PCI domain-containing protein (LOC100793480), Glycine max

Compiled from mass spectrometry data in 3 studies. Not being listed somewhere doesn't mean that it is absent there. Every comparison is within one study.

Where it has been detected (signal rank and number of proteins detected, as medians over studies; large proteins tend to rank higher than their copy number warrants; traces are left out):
miso (microbial community with Glycine max)	no. 420 of 1200 (1 study)
radicle	no. 790 of 3100 (1 study)
tofu	no. 560 of 1300 (1 study)
alternative protein food	no. 1100 of 4300 (1 study)